PC O-41:7

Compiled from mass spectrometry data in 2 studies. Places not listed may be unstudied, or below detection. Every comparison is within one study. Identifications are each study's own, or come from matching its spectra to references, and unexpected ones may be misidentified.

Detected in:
heart (Mus musculus): 1 study
blood plasma (Mus musculus): 1 study

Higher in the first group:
high fat diet vs control diet, in CHCHD10 S55L heterozygous mice, in heart of 75-day-old mice: 2× (n=8)

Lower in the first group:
CHCHD10 S55L mutant vs wild type, both on control diet, in heart of 75-day-old mice: 2.8× (n=8)